# Protein arginine N-methyltransferase 5 (PRMT5), Macaca mulatta [H9FNP7]

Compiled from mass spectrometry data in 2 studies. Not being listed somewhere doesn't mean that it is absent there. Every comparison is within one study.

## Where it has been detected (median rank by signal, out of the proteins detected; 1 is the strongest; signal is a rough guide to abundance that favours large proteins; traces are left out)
pituitary gland [rank 1500 of 7200 (1 study)]
hypothalamus [rank 1400 of 6100 (1 study)]
hippocampus [rank 1400 of 5800 (1 study)]
skin of back [rank 1400 of 5300 (1 study)]
spleen [rank 1600 of 6400 (1 study)]
superior temporal gyrus [rank 1500 of 6000 (1 study)]
frontal pole [rank 1600 of 6000 (1 study)]
supramarginal gyrus [rank 1700 of 6200 (1 study)]
uterus [rank 1600 of 4800 (1 study)]
thymus [rank 1900 of 6800 (1 study)]
seminal plasma [rank 980 of 1600 (1 study)]
kidney [rank 1900 of 5900 (1 study)]
lung [rank 2100 of 6200 (1 study)]
cecum [rank 2300 of 6500 (1 study)]
duodenum [rank 2200 of 5900 (1 study)]
thyroid gland [rank 2100 of 5000 (1 study)]
femoral vein [rank 1800 of 3300 (1 study)]
ileocecum [rank 2900 of 5300 (1 study)]